**Uroporphyrinogen decarboxylase (Urod) in Rattus norvegicus [P32362]**

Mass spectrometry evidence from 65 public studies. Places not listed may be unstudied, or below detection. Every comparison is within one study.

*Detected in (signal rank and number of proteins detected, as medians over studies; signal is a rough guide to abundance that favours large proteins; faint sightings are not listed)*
cerebrospinal fluid  rank 170 of 990 (1 study)
Sertoli cells  rank 1000 of 4400 (1 study)
ovary  rank 840 of 2400 (1 study)
PC12 cells  rank 1100 of 3600 (3 studies, 870 to 1600)
spleen  rank 910 of 2600 (1 study)
INS-1E cells  rank 2100 of 10000 (1 study)
cardiomyocytes  rank 1300 of 4000 (3 studies, 1300 to 3000)
spinal cord  rank 1600 of 5500 (4 studies, 1200 to 2400)
INS-1 cells  rank 1500 of 5000 (1 study)
spermatocytes  rank 1500 of 4300 (1 study)
cultured neuronal cells  rank 1800 of 6300 (1 study)
thymus  rank 1400 of 3800 (1 study)
liver  rank 1300 of 3300 (11 studies, middle half 1100 to 1600)
cochlea  rank 1000 of 2000 (1 study)
astrocytes  rank 1400 of 3700 (1 study)
C6 cells  rank 870 of 1300 (1 study)
NR8383 macrophages  rank 870 of 1300 (1 study)
left ventricle  rank 1800 of 5400 (1 study)
primitive heart tube  rank 2100 of 7100 (1 study)
skeletal muscle  rank 1300 of 2600 (2 studies, 1100 to 1400)
oligodendrocyte precursor cells  rank 1500 of 3400 (1 study)
kidney  rank 1600 of 4000 (6 studies, 1500 to 4300)
left atrium  rank 1900 of 5600 (1 study)
right ventricle  rank 1800 of 5300 (1 study)
right atrium  rank 2000 of 5700 (1 study)
spermatids  rank 1700 of 4200 (1 study)
primary hepatocytes  rank 1200 of 2200 (1 study)
cardiac fibroblasts  rank 1400 of 2800 (1 study)
heart ventricle  rank 1200 of 2100 (1 study)
testis  rank 1500 of 3000 (4 studies, 1400 to 1900)
lung  rank 2000 of 5100 (3 studies, 1500 to 2400)
heart primordium  rank 2400 of 7200 (1 study)
R28 cells  rank 1900 of 4200 (1 study)
INS-1 832/13 cells  rank 1700 of 3200 (1 study)
heart left ventricle  rank 1800 of 3400 (3 studies, 1800 to 2300)
hippocampus  rank 2800 of 8000 (3 studies, 2000 to 3600)
trigeminal ganglion  rank 2300 of 4800 (1 study)
bone marrow mesenchymal stromal cells  rank 2900 of 7300 (1 study)
neurointermediate lobe of pituitary  rank 2900 of 7400 (2 studies, 2600 to 3100)
NR8383 cells  rank 2700 of 6000 (1 study)
cortical neurons  rank 2400 of 4700 (1 study)
submandibular gland  rank 2400 of 4700 (1 study)
brain  rank 2200 of 3300 (3 studies, 1800 to 2300)
cerebellar white matter  rank 2700 of 4900 (1 study)
frontal cortex  rank 2900 of 5800 (2 studies, 2400 to 3500)
cerebellum molecular layer  rank 2800 of 5100 (1 study)
heart  rank 3000 of 4600 (5 studies, 1000 to 4000)

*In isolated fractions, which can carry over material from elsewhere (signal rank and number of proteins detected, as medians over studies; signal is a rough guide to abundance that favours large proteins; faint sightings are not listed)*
INS-1E cells, cytoplasm  rank 1000 of 6800 (1 study)

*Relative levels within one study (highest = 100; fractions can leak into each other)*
spleen 100, liver 74, skeletal muscle 59, kidney 48, down to brain 26
microvascular fragment spheroids 100, tumor cell spheroids 59, angiotumoroids 46
fractions of INS-1E cells: cytoplasm 100, whole 32, nucleus 1, membranes 1

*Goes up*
membrane-enriched fraction of rat L6 myoblast cell line differentiated into myotubes | 3 days of differentiation vs undifferentiated myoblasts | 1.5× (n=3)
membrane-enriched fraction of rat L6 myoblast cell line differentiated into myotubes | 7-day myotubes vs undifferentiated myoblasts | 1.7× (n=3)

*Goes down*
angiotumoroids of primary rat breast tumor cells co-cultured with adipose-derived microvascular fragments in low-attachment culture vs spheroids of rat adipose-derived microvascular fragments grown in low-attachment culture | angiotumoroid (tumor cells plus microvascular fragments) vs microvascular fragment spheroid | 2.1× (n=4)

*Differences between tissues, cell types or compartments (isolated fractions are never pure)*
Rattus norvegicus | brain vs liver | 1.5× lower (n=3)
femoral bone tissue of rats | defect callus with scaffold vs contralateral bone, non-diabetic rats, 21 days | 1.6× lower (n=4)
femoral bone tissue of rats | defect callus with scaffold vs contralateral bone, diabetic rats, 21 days | 1.9× lower (n=4)
Rattus norvegicus INS-1E cells | cytoplasm vs total lysate | 2.4× higher (n=3)
Rattus norvegicus INS-1E cells | membrane fraction vs total lysate | 35× lower (n=3)
Rattus norvegicus INS-1E cells | nucleus vs total lysate | 26× lower (n=3)
Rattus norvegicus | liver vs brain | 2.7× higher (n=8, technical repeats)
Rattus norvegicus | lung vs kidney | 1.6× lower (n=4)